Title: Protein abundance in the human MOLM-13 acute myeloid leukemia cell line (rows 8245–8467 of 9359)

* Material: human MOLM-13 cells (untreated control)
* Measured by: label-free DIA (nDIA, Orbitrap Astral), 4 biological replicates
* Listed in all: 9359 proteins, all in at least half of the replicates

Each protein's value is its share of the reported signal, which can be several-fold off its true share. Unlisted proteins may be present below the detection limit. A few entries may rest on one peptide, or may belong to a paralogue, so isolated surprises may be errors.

* ZNF611, Zinc finger protein 611: 3 ppm
* TSC22D3, TSC22 domain family protein 3: 3 ppm
* FOXM1, Forkhead box protein M1: 3 ppm
* MAPRE3, Microtubule-associated protein RP/EB family member 3: 3 ppm
* IRF1, Interferon regulatory factor 1: 2.9 ppm
* RLIM, E3 ubiquitin-protein ligase RLIM: 2.9 ppm
* IL6R, Interleukin-6 receptor subunit alpha: 2.9 ppm
* KCTD1, BTB/POZ domain-containing protein KCTD1: 2.9 ppm
* GBP3, Guanylate-binding protein 3: 2.9 ppm
* B3GALNT1, UDP-GalNAc:beta-1,3-N-acetylgalactosaminyltransferase 1: 2.9 ppm
* MICALL2, MICAL-like protein 2: 2.9 ppm
* SNAPC3, snRNA-activating protein complex subunit 3: 2.9 ppm
* ANKRD39, Ankyrin repeat domain-containing protein 39: 2.9 ppm
* GK5, Glycerol kinase 5: 2.9 ppm
* FGGY, FGGY carbohydrate kinase domain-containing protein: 2.9 ppm
* GLIPR1, Glioma pathogenesis-related protein 1: 2.9 ppm
* CARD9, Caspase recruitment domain-containing protein 9: 2.9 ppm
* ANKIB1, Ankyrin repeat and IBR domain-containing protein 1: 2.9 ppm
* RNF187, E3 ubiquitin-protein ligase RNF187: 2.9 ppm
* COCH, Cochlin: 2.9 ppm
* MUSK, Muscle, skeletal receptor tyrosine-protein kinase: 2.9 ppm, found in 3 of 4
* TMEM39B, Transmembrane protein 39B: 2.9 ppm
* SLC17A9, Voltage-gated purine nucleotide uniporter SLC17A9: 2.9 ppm
* PODXL2, Podocalyxin-like protein 2: 2.9 ppm
* KLHDC10, Kelch domain-containing protein 10: 2.9 ppm
* ABHD18, Protein ABHD18: 2.9 ppm
* IGF1R, Insulin-like growth factor 1 receptor: 2.9 ppm
* MLLT6, Protein AF-17: 2.9 ppm
* KIFC3, Kinesin-like protein KIFC3: 2.9 ppm
* UBE2F, NEDD8-conjugating enzyme UBE2F: 2.9 ppm
* ISG20, Interferon-stimulated gene 20 kDa protein: 2.9 ppm
* DCLRE1C, Protein artemis: 2.9 ppm
* PARP3, Protein mono-ADP-ribosyltransferase PARP3: 2.9 ppm
* LMTK2, Serine/threonine-protein kinase LMTK2: 2.9 ppm
* ZNF561, Zinc finger protein 561: 2.9 ppm
* CHST13, Carbohydrate sulfotransferase 13: 2.9 ppm
* TGIF2, Homeobox protein TGIF2: 2.9 ppm
* STIMATE, Store-operated calcium entry regulator STIMATE: 2.9 ppm
* CCNT2, Cyclin-T2: 2.9 ppm
* CYP4Z1, Cytochrome P450 4Z1: 2.9 ppm
* MAP3K8, Mitogen-activated protein kinase kinase kinase 8: 2.9 ppm
* TNFAIP8L1, Tumor necrosis factor alpha-induced protein 8-like protein 1: 2.9 ppm
* CHPT1, Cholinephosphotransferase 1: 2.9 ppm
* TPST1, Protein-tyrosine sulfotransferase 1: 2.9 ppm
* TMEM143, Transmembrane protein 143: 2.9 ppm
* DOCK4, Dedicator of cytokinesis protein 4: 2.9 ppm
* YJU2B, Probable splicing factor YJU2B: 2.9 ppm
* CRPPA, D-ribitol-5-phosphate cytidylyltransferase: 2.9 ppm
* CYP2S1, Cytochrome P450 2S1: 2.9 ppm
* SIVA1, Apoptosis regulatory protein Siva: 2.9 ppm
* APOBEC3G, DNA dC->dU-editing enzyme APOBEC-3G: 2.8 ppm
* ZNF395, Zinc finger protein 395: 2.8 ppm
* USP45, Ubiquitin carboxyl-terminal hydrolase 45: 2.8 ppm
* R3HDM2, R3H domain-containing protein 2: 2.8 ppm
* LGALSL, Galectin-related protein: 2.8 ppm
* ZC3H3, Zinc finger CCCH domain-containing protein 3: 2.8 ppm
* PPP1R3B, Protein phosphatase 1 regulatory subunit 3B: 2.8 ppm
* DCLK3, Serine/threonine-protein kinase DCLK3: 2.8 ppm
* CDC42EP1, Cdc42 effector protein 1: 2.8 ppm
* BCL2L11, Bcl-2-like protein 11: 2.8 ppm
* TROAP, Tastin: 2.8 ppm
* ZSCAN23, Zinc finger and SCAN domain-containing protein 23: 2.8 ppm
* CISH, Cytokine-inducible SH2-containing protein: 2.8 ppm
* IL1RL2, Interleukin-1 receptor-like 2: 2.8 ppm
* BOD1, Biorientation of chromosomes in cell division protein 1: 2.8 ppm
* KIAA0586, Protein TALPID3: 2.8 ppm
* ALOX12, Polyunsaturated fatty acid lipoxygenase ALOX12: 2.8 ppm
* MAP3K21, Mitogen-activated protein kinase kinase kinase 21: 2.8 ppm
* SNX13, Sorting nexin-13: 2.8 ppm
* ATPSCKMT, ATP synthase subunit C lysine N-methyltransferase: 2.8 ppm
* XIRP1, Xin actin-binding repeat-containing protein 1: 2.8 ppm
* PLXND1, Plexin-D1: 2.8 ppm
* BORA, Protein aurora borealis: 2.8 ppm
* VEZT, Vezatin: 2.8 ppm
* PARP8, Protein mono-ADP-ribosyltransferase PARP8: 2.8 ppm
* USP30, Ubiquitin carboxyl-terminal hydrolase 30: 2.8 ppm
* NEK8, Serine/threonine-protein kinase Nek8: 2.8 ppm
* FOXO3, Forkhead box protein O3: 2.8 ppm
* TAF1B, TATA box-binding protein-associated factor RNA polymerase I subunit B: 2.8 ppm
* MIGA2, Mitoguardin 2: 2.8 ppm
* ZNF597, Zinc finger protein 597: 2.8 ppm
* RTEL1, Regulator of telomere elongation helicase 1: 2.8 ppm
* MTMR4, Phosphatidylinositol-3,5-bisphosphate 3-phosphatase MTMR4: 2.8 ppm
* JRK, Jerky protein homolog: 2.8 ppm
* LRRC74A, Leucine-rich repeat-containing protein 74A: 2.8 ppm
* FGFRL1, Fibroblast growth factor receptor-like 1: 2.8 ppm
* TLR9, Toll-like receptor 9: 2.8 ppm
* STARD8, StAR-related lipid transfer protein 8: 2.8 ppm
* NRBP2, Nuclear receptor-binding protein 2: 2.8 ppm
* NPL, N-acetylneuraminate lyase: 2.8 ppm
* FAM76A, Protein FAM76A: 2.8 ppm
* KAZN, Kazrin: 2.8 ppm
* ZSCAN25, Zinc finger and SCAN domain-containing protein 25: 2.8 ppm
* GGNBP2, Gametogenetin-binding protein 2: 2.8 ppm
* ZGRF1, 5'-3' DNA helicase ZGRF1: 2.8 ppm
* JADE3, Protein Jade-3: 2.8 ppm
* ENPP2, Autotaxin: 2.8 ppm
* SETD6, N-lysine methyltransferase SETD6: 2.8 ppm
* HHEX, Hematopoietically-expressed homeobox protein HHEX: 2.8 ppm
* ZFAND3, AN1-type zinc finger protein 3: 2.8 ppm
* STARD5, StAR-related lipid transfer protein 5: 2.8 ppm
* ARV1, Protein ARV1: 2.7 ppm
* CEP72, Centrosomal protein of 72 kDa: 2.7 ppm
* SBF2, Myotubularin-related protein 13: 2.7 ppm
* LMF1, Lipase maturation factor 1: 2.7 ppm
* ENTR1, Endosome-associated-trafficking regulator 1: 2.7 ppm
* SLF2, SMC5-SMC6 complex localization factor protein 2: 2.7 ppm
* TMEM183A, Transmembrane protein 183A: 2.7 ppm
* RAD51D, DNA repair protein RAD51 homolog 4: 2.7 ppm
* ZNF552, Zinc finger protein 552: 2.7 ppm
* R3HDM4, R3H domain-containing protein 4: 2.7 ppm
* ZC4H2, Zinc finger C4H2 domain-containing protein: 2.7 ppm
* IDUA, Alpha-L-iduronidase: 2.7 ppm
* MACIR, Macrophage immunometabolism regulator: 2.7 ppm
* ARID5A, AT-rich interactive domain-containing protein 5A: 2.7 ppm
* ELAC1, Zinc phosphodiesterase ELAC protein 1: 2.7 ppm
* PPARD, Peroxisome proliferator-activated receptor delta: 2.7 ppm
* PHLPP1, PH domain leucine-rich repeat-containing protein phosphatase 1: 2.7 ppm
* EIF4EBP3, Eukaryotic translation initiation factor 4E-binding protein 3: 2.7 ppm, found in 3 of 4
* TEPSIN, AP-4 complex accessory subunit Tepsin: 2.7 ppm
* WWC1, Protein KIBRA: 2.7 ppm
* HDAC10, Polyamine deacetylase HDAC10: 2.7 ppm
* PIAS3, E3 SUMO-protein ligase PIAS3: 2.7 ppm
* RGCC, Regulator of cell cycle RGCC: 2.7 ppm
* PAIP2, Polyadenylate-binding protein-interacting protein 2: 2.7 ppm
* PPP1R15B, Protein phosphatase 1 regulatory subunit 15B: 2.7 ppm
* TRAK2, Trafficking kinesin-binding protein 2: 2.7 ppm
* ALDH8A1, 2-aminomuconic semialdehyde dehydrogenase: 2.7 ppm
* EID2, EP300-interacting inhibitor of differentiation 2: 2.7 ppm
* C2CD3, C2 domain-containing protein 3: 2.7 ppm
* SEMA6B, Semaphorin-6B: 2.7 ppm, found in 3 of 4
* ZMYM6, Zinc finger MYM-type protein 6: 2.7 ppm
* USP54, Ubiquitin carboxyl-terminal hydrolase 54: 2.7 ppm
* SDCCAG8, Serologically defined colon cancer antigen 8: 2.7 ppm
* HS6ST1, Heparan-sulfate 6-O-sulfotransferase 1: 2.7 ppm
* SNRNP35, U11/U12 small nuclear ribonucleoprotein 35 kDa protein: 2.7 ppm
* RAB39A, Ras-related protein Rab-39A: 2.7 ppm
* SHFL, Shiftless antiviral inhibitor of ribosomal frameshifting protein: 2.7 ppm
* GALNT4, Polypeptide N-acetylgalactosaminyltransferase 4: 2.7 ppm
* DGKH, Diacylglycerol kinase eta: 2.7 ppm
* TMEM9, Proton-transporting V-type ATPase complex assembly regulator TMEM9: 2.7 ppm
* STXBP4, Syntaxin-binding protein 4: 2.7 ppm
* TANC2, Protein TANC2: 2.7 ppm
* ICAM4, Intercellular adhesion molecule 4: 2.6 ppm, found in 3 of 4
* LRRC1, Leucine-rich repeat-containing protein 1: 2.6 ppm
* BIK, Bcl-2-interacting killer: 2.6 ppm
* THUMPD2, U6 snRNA (guanine-N(2))-methyltransferase THUMPD2: 2.6 ppm
* CFAP45, Cilia- and flagella-associated protein 45: 2.6 ppm
* C16orf86, Uncharacterized protein C16orf86: 2.6 ppm
* PRICKLE1, Prickle-like protein 1: 2.6 ppm
* HYAL3, Hyaluronidase-3: 2.6 ppm
* ZDHHC14, Palmitoyltransferase ZDHHC14: 2.6 ppm
* HEMK1, MTRF1L release factor glutamine methyltransferase: 2.6 ppm
* MILR1, Allergin-1: 2.6 ppm
* EFNB1, Ephrin-B1: 2.6 ppm
* HMGXB3, HMG domain-containing protein 3: 2.6 ppm
* XPR1, Solute carrier family 53 member 1: 2.6 ppm
* CCND2, G1/S-specific cyclin-D2: 2.6 ppm
* FBXO21, F-box only protein 21: 2.6 ppm
* TXNDC16, Thioredoxin domain-containing protein 16: 2.6 ppm
* DAZAP2, DAZ-associated protein 2: 2.6 ppm
* ZNF121, Zinc finger protein 121: 2.6 ppm
* AMACR, Alpha-methylacyl-CoA racemase: 2.6 ppm
* TNFSF9, Tumor necrosis factor ligand superfamily member 9: 2.6 ppm
* SRRD, SRR1-like protein: 2.6 ppm
* HPS1, BLOC-3 complex member HPS1: 2.6 ppm
* KLF4, Krueppel-like factor 4: 2.6 ppm
* MEF2A, Myocyte-specific enhancer factor 2A: 2.6 ppm
* ITGB3BP, Centromere protein R: 2.6 ppm
* RCHY1, RING finger and CHY zinc finger domain-containing protein 1: 2.6 ppm
* FBXW2, F-box/WD repeat-containing protein 2: 2.6 ppm
* SLC17A3, Sodium-dependent phosphate transport protein 4: 2.6 ppm
* TTC31, Tetratricopeptide repeat protein 31: 2.6 ppm
* SEMA4A, Semaphorin-4A: 2.6 ppm
* MAP3K3, Mitogen-activated protein kinase kinase kinase 3: 2.6 ppm
* TGDS, dTDP-D-glucose 4,6-dehydratase: 2.6 ppm
* RGS19, Regulator of G-protein signaling 19: 2.6 ppm
* CDC25B, M-phase inducer phosphatase 2: 2.6 ppm
* TMEM248, Transmembrane protein 248: 2.6 ppm
* ZSWIM1, Zinc finger SWIM domain-containing protein 1: 2.6 ppm
* ZBTB12, Zinc finger and BTB domain-containing protein 12: 2.6 ppm
* IMMP2L, Mitochondrial inner membrane protease subunit 2: 2.6 ppm
* COX8A, Cytochrome c oxidase subunit 8A, mitochondrial: 2.5 ppm
* IFNAR1, Interferon alpha/beta receptor 1: 2.5 ppm
* ZNF580, Zinc finger protein 580: 2.5 ppm
* IL27RA, Interleukin-27 receptor subunit alpha: 2.5 ppm
* CD101, Immunoglobulin superfamily member 2: 2.5 ppm
* ZNF57, Zinc finger protein 57: 2.5 ppm
* CISD3, CDGSH iron-sulfur domain-containing protein 3, mitochondrial: 2.5 ppm
* ARMCX5, Armadillo repeat-containing X-linked protein 5: 2.5 ppm
* METTL22, Methyltransferase-like protein 22: 2.5 ppm
* LRRC45, Leucine-rich repeat-containing protein 45: 2.5 ppm
* POLL, DNA polymerase lambda: 2.5 ppm
* ZNF511, Zinc finger protein 511: 2.5 ppm
* PLXNB1, Plexin-B1: 2.5 ppm
* SPATA33, Spermatogenesis-associated protein 33: 2.5 ppm
* PWP2, Periodic tryptophan protein 2 homolog: 2.5 ppm
* KDM6B, Lysine-specific demethylase 6B: 2.5 ppm
* ZNF444, Zinc finger protein 444: 2.5 ppm
* ANTKMT, Adenine nucleotide translocase lysine N-methyltransferase: 2.5 ppm
* TMEM127, Transmembrane protein 127: 2.5 ppm
* PLA2G6, 85/88 kDa calcium-independent phospholipase A2: 2.5 ppm
* FAM135A, Protein FAM135A: 2.5 ppm
* UBALD1, UBA-like domain-containing protein 1: 2.5 ppm
* THAP7, THAP domain-containing protein 7: 2.5 ppm
* PIGL, N-acetylglucosaminyl-phosphatidylinositol de-N-acetylase: 2.5 ppm
* FXYD5, FXYD domain-containing ion transport regulator 5: 2.5 ppm
* S1PR5, Sphingosine 1-phosphate receptor 5: 2.5 ppm, found in 2 of 4
* SLC50A1, Sugar transporter SWEET1: 2.5 ppm
* SLC39A8, Metal cation symporter ZIP8: 2.5 ppm
* ZC3H12A, Endoribonuclease ZC3H12A: 2.5 ppm
* RASSF1, Ras association domain-containing protein 1: 2.5 ppm
* ZNF672, Zinc finger protein 672: 2.5 ppm
* NEIL3, Endonuclease 8-like 3: 2.5 ppm
* MB21D2, Nucleotidyltransferase MB21D2: 2.5 ppm
* ESCO1, N-acetyltransferase ESCO1: 2.5 ppm
* TSTD2, Thiosulfate sulfurtransferase/rhodanese-like domain-containing protein 2: 2.5 ppm
* MAP3K9, Mitogen-activated protein kinase kinase kinase 9: 2.5 ppm
* SPIN4, Spindlin-4: 2.4 ppm
* KCNK5, Potassium channel subfamily K member 5: 2.4 ppm
* KIF5A, Kinesin heavy chain isoform 5A: 2.4 ppm
* BHLHE41, Class E basic helix-loop-helix protein 41: 2.4 ppm
* NIPA1, Magnesium transporter NIPA1: 2.4 ppm